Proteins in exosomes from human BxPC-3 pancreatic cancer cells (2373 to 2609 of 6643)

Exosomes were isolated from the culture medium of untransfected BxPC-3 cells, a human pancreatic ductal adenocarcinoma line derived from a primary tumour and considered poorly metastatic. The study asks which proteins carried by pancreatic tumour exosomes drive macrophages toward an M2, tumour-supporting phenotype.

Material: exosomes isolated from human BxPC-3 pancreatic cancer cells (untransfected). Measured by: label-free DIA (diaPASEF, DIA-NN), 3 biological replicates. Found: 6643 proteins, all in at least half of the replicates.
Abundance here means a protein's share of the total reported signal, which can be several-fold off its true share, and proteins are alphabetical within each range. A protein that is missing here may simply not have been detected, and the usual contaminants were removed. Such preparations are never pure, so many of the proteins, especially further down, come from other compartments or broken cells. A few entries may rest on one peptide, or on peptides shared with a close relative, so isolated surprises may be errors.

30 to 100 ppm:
- A1BG
- AAAS
- ACOT1
- ADAP1
- ADH1C
- AFG3L2
- AGL
- AGR2
- AK3
- AK4
- AKAP7
- ALDH1A3
- ALYREF
- APPL1
- ARHGEF7
- ARL1
- ASAH1
- ASB6
- ATP13A3
- ATP5MK
- ATP6V0A2
- ATXN7L3B
- AXL
- AZGP1
- BCAS2
- BPNT2
- BTF3
- C2
- CASKIN2
- CD84
- CDC123
- CDC23
- CEACAM7
- CES2
- CIB1
- CKLF
- CLINT1
- CLU
- COG7
- COL3A1
- COL4A2
- COPS7B
- CPSF2
- CPSF4
- CPT2
- CSF1
- CSTF3
- CTNND1
- CUL1
- CYP51A1
- CYTH4
- DARS2
- DDX41
- DHFR
- DHX38
- DIMT1
- DOCK11
- DPP3
- DTYMK
- EEFSEC
- EGFL7
- EIF1B
- EIPR1
- EMG1
- ENPP4
- EPN1
- ERI3
- ERMP1
- EXOC8
- EXOSC2
- EXOSC3
- FAM98B
- FIP1L1
- FKBP8
- FMOD
- FYN
- GALK2
- GBE1
- GLIPR1
- GLOD4
- GNL3
- GOLGA2
- GOPC
- GP1BB
- GPD2
- GPS1
- HGF
- HIPK2
- HK1
- HRG
- HSPBP1
- IDH3G
- IFI30
- IKBKG
- ILVBL
- INPPL1
- IRF2BP2
- ITGA2B
- ITGA6
- KIDINS220
- KIF11
- KIF2C
- KRR1
- LACTB2
- LARP4B
- LDLR
- LETM1
- LETMD1
- LGALS8
- LIN7C
- LYST
- MANF
- MAP3K20
- MAPK14
- MARCKS
- MARK2
- MCFD2
- MCMBP
- MED10
- MIER1
- MOGS
- MSH2
- MT-CO2
- MTA1
- MYD88
- MYO1D
- MYO9B
- NAE1
- NCLN
- NDUFB4
- NDUFS8
- NDUFV1
- NEDD4L
- NEU1
- NHP2
- NIFK
- NLN
- NSFL1C
- NT5C
- NTPCR
- NUP37
- NUP62
- NUP98
- OGDH
- P3H1
- PAPSS1
- PDCD10
- PDXDC1
- PFDN1
- PICALM
- PLEKHF2
- PLOD1
- POLE3
- PPIP5K2
- PPME1
- PPP6R3
- PRXL2A
- PSMB10
- PTER
- PTGR2
- PTPRF
- PTRHD1
- RAB3GAP1
- RABGGTB
- RAE1
- RAP2C
- RBBP5
- RBM15
- RBM47
- RBMS1
- RCOR1
- RECK
- RFTN1
- RIT1
- RNF213
- ROCK2
- RPL37
- RPS28
- RRAGC
- RRP12
- RTCA
- SAFB
- SEC22B
- SEC24D
- SEPTIN6
- SF3A1
- SIN3A
- SKIC3
- SLC12A6
- SLC12A9
- SLC43A1
- SLIRP
- SMARCA2
- SNAP29
- SPRED1
- SPRYD7
- SPTAN1
- STAM2
- STAMBP
- STK4
- STOML2
- STX6
- SUPT6H
- SYNGR1
- TAOK1
- TELO2
- TGOLN2
- THOC1
- TIMM50
- TMED3
- TMED4
- TMEM109
- TMEM192
- TNIP1
- TNPO3
- TOR2A
- TRAPPC6A
- TSC22D4
- TSEN34
- TTC7A
- TWF1
- TXNDC17
- UBA5
- UBE2O
- UBE4A
- UBE4B
- UCK2
- UTP15
- VKORC1
- VPS26B
- VPS41
- VPS45
- VPS51
- WAS
- WASHC4
- WDR36
- ZCCHC17